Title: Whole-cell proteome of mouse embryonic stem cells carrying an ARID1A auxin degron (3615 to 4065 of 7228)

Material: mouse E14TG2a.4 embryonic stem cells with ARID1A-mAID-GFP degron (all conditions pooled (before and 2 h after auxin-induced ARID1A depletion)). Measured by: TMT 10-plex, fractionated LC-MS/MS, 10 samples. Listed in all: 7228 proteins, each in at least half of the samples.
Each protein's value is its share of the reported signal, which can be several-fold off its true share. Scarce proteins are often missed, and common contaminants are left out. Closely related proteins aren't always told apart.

gene name	description	amount (ppm)
Pex6	Peroxisomal ATPase PEX6	34
Ncdn	Neurochondrin	34
Dph6	Diphthine--ammonia ligase	34
Myo1e	Unconventional myosin-Ie	34
Reep4	Receptor expression-enhancing protein 4	34
Dctn6	Dynactin subunit 6	34
Taf5l	TAF5-like RNA polymerase II p300/CBP-associated factor-associated factor 65 kDa subunit 5L	34
Sgf29	SAGA-associated factor 29	34
Odc1	Ornithine decarboxylase	34
Ubac1	Ubiquitin-associated domain-containing protein 1	34
Mob4	MOB-like protein phocein	34
Jam2	Junctional adhesion molecule B	34
Pdpk1	3-phosphoinositide-dependent protein kinase 1	34
Mipep	Mitochondrial intermediate peptidase	34
Stim1	Stromal interaction molecule 1	34
Nepro	Nucleolus and neural progenitor protein	34
Dusp3	Dual specificity protein phosphatase 3	34
Med30	Mediator of RNA polymerase II transcription subunit 30	34
Psmd10	26S proteasome non-ATPase regulatory subunit 10	34
Strn	Striatin	34
Hmgn1	Non-histone chromosomal protein HMG-14	34
Nde1	Nuclear distribution protein nudE homolog 1	34
Gpt2	Alanine aminotransferase 2	34
Ivd	Isovaleryl-CoA dehydrogenase, mitochondrial	34
Dctn3	Dynactin subunit 3	34
Ift172	Intraflagellar transport protein 172 homolog	34
Synj1	Synaptojanin-1	33
Q91V76	Ester hydrolase C11orf54 homolog	33
Smyd3	Histone-lysine N-methyltransferase SMYD3	33
Znf354c	Zinc finger protein 354C	33
Mapk8	Mitogen-activated protein kinase 8	33
Acyp1	Acylphosphatase-1	33
Etnk1	Ethanolamine kinase 1	33
Synj2bp	Synaptojanin-2-binding protein	33
Slc4a7	Sodium bicarbonate cotransporter 3	33
Slc25a22	Mitochondrial glutamate carrier 1	33
Chchd5	Coiled-coil-helix-coiled-coil-helix domain-containing protein 5	33
Cbll1	E3 ubiquitin-protein ligase Hakai	33
Mbtd1	MBT domain-containing protein 1	33
Ddx11	ATP-dependent DNA helicase DDX11	33
Vps45	Vacuolar protein sorting-associated protein 45	33
Shoc2	Leucine-rich repeat protein SHOC-2	33
Knstrn	Small kinetochore-associated protein	33
Use1	Vesicle transport protein USE1	33
Ifitm3	Interferon-induced transmembrane protein 3	33
Bdh1	D-beta-hydroxybutyrate dehydrogenase, mitochondrial	33
Cyct	Cytochrome c, testis-specific	33
Actr1b	Beta-centractin	33
Rhot2	Mitochondrial Rho GTPase 2	33
Mrps2	Small ribosomal subunit protein uS2m	33
Gmnn	Geminin	33
Lrp1	Prolow-density lipoprotein receptor-related protein 1	33
Znf280c	Zinc finger protein 280C	33
Leng8	Leukocyte receptor cluster member 8 homolog	33
Spart	Spartin	33
Gprasp1	G-protein coupled receptor-associated sorting protein 1	33
Mcrs1	Microspherule protein 1	33
Nedd1	Protein NEDD1	33
Ndrg2	Protein NDRG2	33
Eef1akmt1	EEF1A lysine methyltransferase 1	33
Fbxl19	F-box/LRR-repeat protein 19	33
Ndufs5	NADH dehydrogenase [ubiquinone] iron-sulfur protein 5	33
Vps51	Vacuolar protein sorting-associated protein 51 homolog	33
Surf4	Surfeit locus protein 4	33
Cenph	Centromere protein H	33
Myadm	Myeloid-associated differentiation marker	33
Ccdc22	Coiled-coil domain-containing protein 22	33
Slc7a1	High affinity cationic amino acid transporter 1	33
Pofut2	GDP-fucose protein O-fucosyltransferase 2	32
Polr2d	DNA-directed RNA polymerase II subunit RPB4	32
Foxk1	Forkhead box protein K1	32
Lrch4	Leucine-rich repeat and calponin homology domain-containing protein 4	32
Kank4	KN motif and ankyrin repeat domain-containing protein 4	32
Ctu2	Cytoplasmic tRNA 2-thiolation protein 2	32
Polr3f	DNA-directed RNA polymerase III subunit RPC6	32
Dtd2	D-aminoacyl-tRNA deacylase 2	32
Sun2	SUN domain-containing protein 2	32
Ddrgk1	DDRGK domain-containing protein 1	32
Cops7b	COP9 signalosome complex subunit 7b	32
Mrpl32	Large ribosomal subunit protein bL32m	32
Vps11	Vacuolar protein sorting-associated protein 11 homolog	32
Aak1	AP2-associated protein kinase 1	32
Gpc4	Glypican-4	32
Aven	Cell death regulator Aven	32
Sh3bp1	SH3 domain-binding protein 1	32
Skp2	S-phase kinase-associated protein 2	32
Sec61b	Protein transport protein Sec61 subunit beta	32
Gosr2	Golgi SNAP receptor complex member 2	32
Exosc4	Exosome complex component RRP41	32
Cep170b	Centrosomal protein of 170 kDa protein B	32
Fcho2	F-BAR domain only protein 2	32
Hck	Tyrosine-protein kinase HCK	32
Prcp	Lysosomal Pro-X carboxypeptidase	32
Ripk1	Receptor-interacting serine/threonine-protein kinase 1	32
Nek9	Serine/threonine-protein kinase Nek9	32
L3mbtl2	Lethal(3)malignant brain tumor-like protein 2	32
Acss2	Acetyl-coenzyme A synthetase, cytoplasmic	32
Trappc2l	Trafficking protein particle complex subunit 2-like protein	32
Itga3	Integrin alpha-3	32
Dcp2	m7GpppN-mRNA hydrolase	32
Tma7	Translation machinery-associated protein 7	32
Commd5	COMM domain-containing protein 5	32
Sipa1l3	Signal-induced proliferation-associated 1-like protein 3	32
Med25	Mediator of RNA polymerase II transcription subunit 25	32
Diablo	Diablo IAP-binding mitochondrial protein	32
Dock11	Dedicator of cytokinesis protein 11	32
Tulp3	Tubby-related protein 3	32
Nes	Nestin	32
Wbp2	WW domain-binding protein 2	32
Sp1	Transcription factor Sp1	32
Znf385a	Zinc finger protein 385A	32
Plch1	1-phosphatidylinositol 4,5-bisphosphate phosphodiesterase eta-1	32
Bcl2l13	Bcl-2-like protein 13	32
Scrn1	Secernin-1	32
Abl2	Tyrosine-protein kinase ABL2	32
Mccc2	Methylcrotonoyl-CoA carboxylase beta chain, mitochondrial	32
Heatr6	HEAT repeat-containing protein 6	32
Cep41	Centrosomal protein of 41 kDa	32
Pdrg1	p53 and DNA damage-regulated protein 1	31
Med10	Mediator of RNA polymerase II transcription subunit 10	31
Hic2	Hypermethylated in cancer 2 protein	31
Mccc1	Methylcrotonoyl-CoA carboxylase subunit alpha, mitochondrial	31
Clybl	Citramalyl-CoA lyase, mitochondrial	31
Ppp1r14b	Protein phosphatase 1 regulatory subunit 14B	31
Mfsd10	Major facilitator superfamily domain-containing protein 10	31
Aurkc	Aurora kinase C	31
Gba1	Lysosomal acid glucosylceramidase	31
Gla	Alpha-galactosidase A	31
Galc	Galactocerebrosidase	31
Bud13	BUD13 homolog	31
Akr1e2	1,5-anhydro-D-fructose reductase	31
Pinx1	PIN2/TERF1-interacting telomerase inhibitor 1	31
Mrpl20	Large ribosomal subunit protein bL20m	31
Ckap2l	Cytoskeleton-associated protein 2-like	31
Vps50	Syndetin	31
Nop10	H/ACA ribonucleoprotein complex subunit 3	31
Mrpl17	Large ribosomal subunit protein bL17m	31
Cdk5	Cyclin-dependent kinase 5	31
Tmf1	TATA element modulatory factor	31
Adat2	tRNA-specific adenosine deaminase 2	31
Irf2bp2	Interferon regulatory factor 2-binding protein 2	31
Haus4	HAUS augmin-like complex subunit 4	31
Atg5	Autophagy protein 5	31
Pls1	Plastin-1	31
Chmp7	Charged multivesicular body protein 7	31
Rc3h1	Roquin-1	31
Erf	ETS domain-containing transcription factor ERF	31
Maco1	Macoilin	31
Taf9	Transcription initiation factor TFIID subunit 9	31
Q80WR5	UPF0688 protein C1orf174 homolog	31
Nt5c	5'(3')-deoxyribonucleotidase, cytosolic type	31
Mrpl22	Large ribosomal subunit protein uL22m	31
Fastkd5	FAST kinase domain-containing protein 5, mitochondrial	31
Stat2	Signal transducer and activator of transcription 2	31
Nt5c3a	Cytosolic 5'-nucleotidase 3A	31
Brwd1	Bromodomain and WD repeat-containing protein 1	31
Mindy1	Ubiquitin carboxyl-terminal hydrolase MINDY-1	31
Adgre5	Adhesion G protein-coupled receptor E5	31
Qrsl1	Glutamyl-tRNA(Gln) amidotransferase subunit A, mitochondrial	31
Amdhd2	N-acetylglucosamine-6-phosphate deacetylase	31
Ttc39a	Tetratricopeptide repeat protein 39A	30
Noa1	Nitric oxide-associated protein 1	30
Dusp12	Dual specificity protein phosphatase 12	30
Haus2	HAUS augmin-like complex subunit 2	30
Dmxl1	DmX-like protein 1	30
Minpp1	Multiple inositol polyphosphate phosphatase 1	30
Anks1a	Ankyrin repeat and SAM domain-containing protein 1A	30
Pros1	Vitamin K-dependent protein S	30
Tmtc3	Protein O-mannosyl-transferase TMTC3	30
Rbm33	RNA-binding protein 33	30
Sel1l	Protein sel-1 homolog 1	30
Mrrf	Ribosome-recycling factor, mitochondrial	30
Cfap20	Cilia- and flagella-associated protein 20	30
Oxr1	Oxidation resistance protein 1	30
Htt	Huntingtin	30
Ska2	SKA complex subunit 2	30
Dzip3	E3 ubiquitin-protein ligase DZIP3	30
Stra8	Stimulated by retinoic acid gene 8 protein	30
Sec24a	Protein transport protein Sec24A	30
Cdca7	Cell division cycle-associated protein 7	30
Cyb5r1	NADH-cytochrome b5 reductase 1	30
Polr3d	DNA-directed RNA polymerase III subunit RPC4	30
Nefh	Neurofilament heavy polypeptide	30
Znf609	Zinc finger protein 609	30
Msra	Mitochondrial peptide methionine sulfoxide reductase	30
Lamtor3	Ragulator complex protein LAMTOR3	30
Znf654	Zinc finger protein 654	30
Med29	Mediator of RNA polymerase II transcription subunit 29	30
Focad	Focadhesin	30
Abcg2	Broad substrate specificity ATP-binding cassette transporter ABCG2	30
Ppic	Peptidyl-prolyl cis-trans isomerase C	30
Cul7	Cullin-7	30
Cwc25	Pre-mRNA-splicing factor CWC25 homolog	30
Fam76b	Protein FAM76B	30
Mink1	Misshapen-like kinase 1	30
Ncaph2	Condensin-2 complex subunit H2	30
Abhd10	Palmitoyl-protein thioesterase ABHD10, mitochondrial	30
Spdl1	Protein Spindly	30
Mpc2	Mitochondrial pyruvate carrier 2	30
Arf4	ADP-ribosylation factor 4	30
Ctnna2	Catenin alpha-2	30
Nav1	Neuron navigator 1	30
Mavs	Mitochondrial antiviral-signaling protein	29
Nsl1	Kinetochore-associated protein NSL1 homolog	29
Mllt10	Protein AF-10	29
Hdac3	Histone deacetylase 3	29
Psmg4	Proteasome assembly chaperone 4	29
Raf1	RAF proto-oncogene serine/threonine-protein kinase	29
Fars2	Phenylalanine--tRNA ligase, mitochondrial	29
Rbis	Ribosomal biogenesis factor	29
Ercc1	DNA excision repair protein ERCC-1	29
Kgd4	Alpha-ketoglutarate dehydrogenase component 4	29
Scrn2	Secernin-2	29
Usp22	Ubiquitin carboxyl-terminal hydrolase 22	29
Polr2l	DNA-directed RNA polymerases I, II, and III subunit RPABC5	29
Bcs1l	Mitochondrial chaperone BCS1	29
Hacd3	Very-long-chain (3R)-3-hydroxyacyl-CoA dehydratase 3	29
Paat	ATPase PAAT	29
Fam32a	Protein FAM32A	29
Znf346	Zinc finger protein 346	29
Tcl1a	T-cell leukemia/lymphoma protein 1A	29
Dus2	tRNA-dihydrouridine(20) synthase [NAD(P)+]-like	29
Dhdh	Trans-1,2-dihydrobenzene-1,2-diol dehydrogenase	29
Tubgcp4	Gamma-tubulin complex component 4	29
Tacc1	Transforming acidic coiled-coil-containing protein 1	29
Ipo13	Importin-13	29
Cryzl1	Quinone oxidoreductase-like protein 1	29
Flnc	Filamin-C	29
Sh3bgrl2	SH3 domain-binding glutamic acid-rich-like protein 2	29
Dennd10	DENN domain-containing protein 10	29
Chp1	Calcineurin B homologous protein 1	29
Prpf18	Pre-mRNA-splicing factor 18	29
Kmt2a	Histone-lysine N-methyltransferase 2A	29
Rere	Arginine-glutamic acid dipeptide repeats protein	29
Foxj3	Forkhead box protein J3	29
Mrpl23	Large ribosomal subunit protein uL23m	29
Obsl1	Obscurin-like protein 1	29
Mrps25	Small ribosomal subunit protein mS25	29
Syap1	Synapse-associated protein 1	29
Lactb	Serine beta-lactamase-like protein LACTB, mitochondrial	29
Terf2ip	Telomeric repeat-binding factor 2-interacting protein 1	29
Tom1	Target of Myb1 membrane trafficking protein	29
Tnrc6c	Trinucleotide repeat-containing gene 6C protein	29
Kyat3	Kynurenine--oxoglutarate transaminase 3	29
Agpat2	1-acyl-sn-glycerol-3-phosphate acyltransferase beta	29
Snx8	Sorting nexin-8	29
Slc38a1	Sodium-coupled neutral amino acid symporter 1	29
Tmem43	Transmembrane protein 43	29
Natd1	Protein NATD1	29
Pak1	Serine/threonine-protein kinase PAK 1	29
Nsmce1	Non-structural maintenance of chromosomes element 1 homolog	29
Trmt61a	tRNA (adenine(58)-N(1))-methyltransferase catalytic subunit TRMT61A	29
Med20	Mediator of RNA polymerase II transcription subunit 20	29
Kif5c	Kinesin heavy chain isoform 5C	29
Mien1	Migration and invasion enhancer 1	29
Ndufaf7	Protein arginine methyltransferase NDUFAF7, mitochondrial	29
Znf48	Zinc finger protein 48	29
Ccdc90b	Coiled-coil domain-containing protein 90B, mitochondrial	29
Cc2d1a	Coiled-coil and C2 domain-containing protein 1A	29
Numb	Protein numb homolog	29
Tfe3	Transcription factor E3	29
Samd4b	Protein Smaug homolog 2	29
Arap3	Arf-GAP with Rho-GAP domain, ANK repeat and PH domain-containing protein 3	29
Babam1	BRISC and BRCA1-A complex member 1	29
Hgh1	Protein HGH1 homolog	29
Stag3	Cohesin subunit SA-3	29
Ndufaf4	NADH dehydrogenase [ubiquinone] 1 alpha subcomplex assembly factor 4	29
Gpatch11	G patch domain-containing protein 11	28
Ptprf	Receptor-type tyrosine-protein phosphatase F	28
Calcoco1	Calcium-binding and coiled-coil domain-containing protein 1	28
Phactr4	Phosphatase and actin regulator 4	28
Ppp1r12c	Protein phosphatase 1 regulatory subunit 12C	28
Ak6	Adenylate kinase isoenzyme 6	28
Rab27a	Ras-related protein Rab-27A	28
Nceh1	Neutral cholesterol ester hydrolase 1	28
Magt1	Dolichyl-diphosphooligosaccharide--protein glycosyltransferase subunit MAGT1	28
Custos	Protein CUSTOS	28
Bud23	18S rRNA (guanine-N(7))-methyltransferase	28
Aff4	AF4/FMR2 family member 4	28
Dnttip1	Deoxynucleotidyltransferase terminal-interacting protein 1	28
Prkab1	5'-AMP-activated protein kinase subunit beta-1	28
Susd2	Sushi domain-containing protein 2	28
Lztfl1	Leucine zipper transcription factor-like protein 1	28
Znhit3	Zinc finger HIT domain-containing protein 3	28
Pphln1	Periphilin-1	28
Rpe	Ribulose-phosphate 3-epimerase	28
Rhpn2	Rhophilin-2	28
Vav2	Guanine nucleotide exchange factor VAV2	28
Exoc6	Exocyst complex component 6	28
Rbbp9	Serine hydrolase RBBP9	28
Rabgef1	Rab5 GDP/GTP exchange factor	28
Rnf138	E3 ubiquitin-protein ligase RNF138	28
Nme7	Nucleoside diphosphate kinase homolog 7	28
Arid4b	AT-rich interactive domain-containing protein 4B	28
Ddx31	ATP-dependent DNA helicase DDX31	28
Ralbp1	RalA-binding protein 1	28
Jade3	Protein Jade-3	28
Ldlr	Low-density lipoprotein receptor	28
Tdp2	Tyrosyl-DNA phosphodiesterase 2	28
Bid	BH3-interacting domain death agonist	28
Snx9	Sorting nexin-9	28
Rbm12b1	RNA-binding protein 12B-A	28
Ticrr	Treslin	28
Ndufb6	NADH dehydrogenase [ubiquinone] 1 beta subcomplex subunit 6	28
Gusb	Beta-glucuronidase	28
Hmg20a	High mobility group protein 20A	28
Csad	Cysteine sulfinic acid decarboxylase	28
Hspa2	Heat shock-related 70 kDa protein 2	28
Scaf1	Splicing factor, arginine/serine-rich 19	28
Mtif2	Translation initiation factor IF-2, mitochondrial	28
Raver2	Ribonucleoprotein PTB-binding 2	28
Rabggtb	Geranylgeranyl transferase type-2 subunit beta	28
Ufsp2	Ufm1-specific protease 2	28
Exoc5	Exocyst complex component 5	28
Ccs	Copper chaperone for superoxide dismutase	28
Ppp1cc	Serine/threonine-protein phosphatase PP1-gamma catalytic subunit	28
Vma22	Vacuolar ATPase assembly protein VMA22	28
Prmt9	Protein arginine N-methyltransferase 9	28
Prxl2b	Prostamide/prostaglandin F synthase	28
Ubr3	E3 ubiquitin-protein ligase UBR3	28
Gstm2	Glutathione S-transferase Mu 2	28
Trappc6b	Trafficking protein particle complex subunit 6B	28
Rwdd1	RWD domain-containing protein 1	28
Pwwp3a	PWWP domain-containing DNA repair factor 3A	28
Syf2	Pre-mRNA-splicing factor SYF2	28
Gemin6	Gem-associated protein 6	28
Tp53rkb	EKC/KEOPS complex subunit Tp53rkb	28
Pigk	GPI-anchor transamidase	28
Gpx7	Glutathione peroxidase 7	28
Hdhd2	Haloacid dehalogenase-like hydrolase domain-containing protein 2	28
Coq9	Ubiquinone biosynthesis protein COQ9, mitochondrial	28
Urm1	Ubiquitin-related modifier 1	28
Fem1b	Protein fem-1 homolog B	27
Grb7	Growth factor receptor-bound protein 7	27
Rabif	Guanine nucleotide exchange factor MSS4	27
Dck	Deoxycytidine kinase	27
Dlgap4	Disks large-associated protein 4	27
Fra10ac1	Protein FRA10AC1 homolog	27
Cep43	Centrosomal protein 43	27
Clspn	Claspin	27
Yeats2	YEATS domain-containing protein 2	27
Pafah2	Platelet-activating factor acetylhydrolase 2, cytoplasmic	27
Gtf2h3	General transcription factor IIH subunit 3	27
Utp23	rRNA-processing protein UTP23 homolog	27
Wdr83	WD repeat domain-containing protein 83	27
Map1a	Microtubule-associated protein 1A	27
Ccdc61	Centrosomal protein CCDC61	27
Ap1s1	AP-1 complex subunit sigma-1A	27
Mcee	Methylmalonyl-CoA epimerase, mitochondrial	27
Commd10	COMM domain-containing protein 10	27
Bod1	Biorientation of chromosomes in cell division protein 1	27
Cnp	2',3'-cyclic-nucleotide 3'-phosphodiesterase	27
Mysm1	Deubiquitinase MYSM1	27
Phf14	PHD finger protein 14	27
Fcsk	L-fucose kinase	27
Nsrp1	Nuclear speckle splicing regulatory protein 1	27
Otulin	Ubiquitin thioesterase otulin	27
Timm10	Mitochondrial import inner membrane translocase subunit Tim10	27
Ung	Uracil-DNA glycosylase	27
Cox15	Heme A synthase COX15	27
Vps13a	Intermembrane lipid transfer protein VPS13A	27
Q5EBG8	Uncharacterized protein C1orf50 homolog	27
Ppm1f	Protein phosphatase 1F	27
Ccdc88a	Girdin	27
Snx16	Sorting nexin-16	27
Brd9	Bromodomain-containing protein 9	27
Rchy1	RING finger and CHY zinc finger domain-containing protein 1	27
Rnaseh1	Ribonuclease H1	27
Slc27a2	Long-chain fatty acid transport protein 2	27
Tubgcp6	Gamma-tubulin complex component 6	27
Pir	Pirin	27
Cadm1	Cell adhesion molecule 1	27
Usp16	Ubiquitin carboxyl-terminal hydrolase 16	27
Daxx	Death domain-associated protein 6	27
Rpusd4	Pseudouridylate synthase RPUSD4, mitochondrial	27
Ccdc93	Coiled-coil domain-containing protein 93	27
Ntpcr	Cancer-related nucleoside-triphosphatase homolog	27
Aar2	Protein AAR2 homolog	27
Pgrmc1	Membrane-associated progesterone receptor component 1	27
Dpp7	Dipeptidyl peptidase 2	27
Tsc22d4	TSC22 domain family protein 4	27
Sh3d19	SH3 domain-containing protein 19	27
Trim41	E3 ubiquitin-protein ligase TRIM41	27
Dennd2b	DENN domain-containing protein 2B	27
Dennd6a	Protein DENND6A	27
Gga1	ADP-ribosylation factor-binding protein GGA1	27
Arid1b	AT-rich interactive domain-containing protein 1B	27
Phf20	PHD finger protein 20	27
Prorsd1	Prolyl-tRNA synthetase associated domain-containing protein 1	27
Engase	Cytosolic endo-beta-N-acetylglucosaminidase	27
Cep120	Centrosomal protein of 120 kDa	27
Smg7	Nonsense-mediated mRNA decay factor SMG7	27
Gemin7	Gem-associated protein 7	27
Zscan26	Zinc finger and SCAN domain-containing protein 26	27
Prph	Peripherin	27
Kdm5c	Lysine-specific demethylase 5C	27
Pomp	Proteasome maturation protein	27
Dab2ip	Disabled homolog 2-interacting protein	27
Slc7a5	Large neutral amino acids transporter small subunit 1	27
Itpka	Inositol-trisphosphate 3-kinase A	26
Epop	Elongin BC and Polycomb repressive complex 2-associated protein	26
Tppp3	Tubulin polymerization-promoting protein family member 3	26
Klhl22	Kelch-like protein 22	26
Actn3	Alpha-actinin-3	26
Sdcbp	Syntenin-1	26
Fam210a	Protein FAM210A	26
Gnai3	Guanine nucleotide-binding protein G(i) subunit alpha-3	26
Pdcd2l	Programmed cell death protein 2-like	26
Rab23	Ras-related protein Rab-23	26
Znf296	Zinc finger protein 296	26
Rad17	Cell cycle checkpoint protein RAD17	26
Aagab	Alpha- and gamma-adaptin-binding protein p34	26
Nek7	Serine/threonine-protein kinase Nek7	26
Actr5	Actin-related protein 5	26
Abcc1	Multidrug resistance-associated protein 1	26
Snap29	Synaptosomal-associated protein 29	26
Pik3c2a	Phosphatidylinositol 4-phosphate 3-kinase C2 domain-containing subunit alpha	26
Trmt11	tRNA (guanine(10)-N(2))-methyltransferase TRMT11	26
Cep170	Centrosomal protein of 170 kDa	26
Rab4a	Ras-related protein Rab-4A	26
Bag5	BAG family molecular chaperone regulator 5	26
Kansl3	KAT8 regulatory NSL complex subunit 3	26
Rbm45	RNA-binding protein 45	26
Dmrt1	Doublesex- and mab-3-related transcription factor 1	26
Stk31	Serine/threonine-protein kinase 31	26
Bcl7b	B-cell CLL/lymphoma 7 protein family member B	26
Ndufa11	NADH dehydrogenase [ubiquinone] 1 alpha subcomplex subunit 11	26
Nfs1	Cysteine desulfurase	26
Septin3	Neuronal-specific septin-3	26
Fiz1	Flt3-interacting zinc finger protein 1	26
Gse1	Genetic suppressor element 1	26
Rmi1	RecQ-mediated genome instability protein 1	26
Caprin2	Caprin-2	26
Cdk8/Cdk19	Cyclin-dependent kinase 8	26
Pgpep1	Pyroglutamyl-peptidase 1	26
Drap1	Dr1-associated corepressor	26
Diaph2	Protein diaphanous homolog 2	26
Abitram	Protein Abitram	26
Mcts1	Malignant T-cell-amplified sequence 1	26
Polr2j	DNA-directed RNA polymerase II subunit RPB11	26
Gpn3	GPN-loop GTPase 3	26
Mrpl53	Large ribosomal subunit protein mL53	26
Sirt6	NAD-dependent protein deacylase sirtuin-6	26
Tmem131	Transmembrane protein 131	26
Vps33a	Vacuolar protein sorting-associated protein 33A	26
Ankzf1	tRNA endonuclease ANKZF1	26
Atg3	Ubiquitin-like-conjugating enzyme ATG3	26
Chd7	Chromodomain-helicase-DNA-binding protein 7	26
Rad23a	UV excision repair protein RAD23 homolog A	26
Sgo1	Shugoshin 1	26
Cdc42ep4	Cdc42 effector protein 4	26